# Transcription initiation factor TFIID subunit 4 (TAF4) in Saccharomyces cerevisiae [P50105]

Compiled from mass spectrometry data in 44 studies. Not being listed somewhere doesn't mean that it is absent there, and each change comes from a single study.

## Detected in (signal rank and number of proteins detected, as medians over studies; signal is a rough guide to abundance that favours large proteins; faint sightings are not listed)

• cultured cells	no. 2000 of 3700 (39 studies, middle half 1600 to 2300)

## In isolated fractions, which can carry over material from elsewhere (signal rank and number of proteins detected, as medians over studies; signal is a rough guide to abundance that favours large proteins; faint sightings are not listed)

• cultured cells, chromatin	no. 370 of 4300 (2 studies, 340 to 400)
• cultured cells, crude membranes	no. 780 of 3500 (1 study)

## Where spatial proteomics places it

• nucleus	yeast cells

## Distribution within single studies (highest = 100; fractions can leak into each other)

• fractions of cultured cells: crude membranes 100, whole 80, ER membranes, Rtn1 immunoisolation 49, carbonate-washed membranes 38

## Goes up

• Saccharomyces cerevisiae BY4741 yeast cells; spe1 deletion vs wild type, both under 6 h nitrogen starvation: 1.5x (n=4)

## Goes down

• chromatin fraction of alpha-factor G1-arrested Saccharomyces cerevisiae cells; Zeocin vs untreated, in wild-type cells: 3x (n=3)
• Saccharomyces cerevisiae cells; ethanol vs glucose as carbon source, wild type: quantified only in WT glucose (n=4)
• whole cells of Saccharomyces cerevisiae strain BY4741; oleate vs glucose as carbon source: 1.6x (n=4)

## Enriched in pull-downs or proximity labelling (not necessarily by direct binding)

• TAP pull-downs from Saccharomyces cerevisiae BY4741 cells grown in YPD; Prp43-TAP pull-down vs untagged control pull-down: 6.3x (n=4)

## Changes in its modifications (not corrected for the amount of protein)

• S36 phosphorylation (P50105): Saccharomyces cerevisiae BY4741 cells; starvation vs exponential growth: 14x lower (n=2)
• S4 phosphorylation (P50105): Saccharomyces cerevisiae cells grown in SD medium; 8 days of starvation vs exponential growth, both untreated: 4.4x lower (n=3)
• S4 phosphorylation (P50105): Saccharomyces cerevisiae BY4741 cells; starvation vs exponential growth: 3.5x lower (n=2)
• S49 phosphorylation (P50105): Saccharomyces cerevisiae cells grown in SD medium; 8 days of starvation vs exponential growth, both untreated: 4.2x lower (n=3)
• S49 phosphorylation (P50105): Saccharomyces cerevisiae BY4741 cells; starvation vs exponential growth: 3x lower (n=2)
• S80 phosphorylation (P50105): Saccharomyces cerevisiae cells grown in synthetic dextrose complete medium; rim15 deletion vs wild type, both treated with rapamycin for 1 h: 2.6x higher (n=3)
• S80 phosphorylation (P50105): W303 Saccharomyces cerevisiae cells synchronized in G1 with alpha factor and released; nocodazole mitotic arrest (90 min) vs early S-phase (30 min) after release from G1: 1.6x lower (n=3)
• T19 phosphorylation (P50105): Saccharomyces cerevisiae BY4741 cells; starvation vs exponential growth: 3.6x higher (n=2)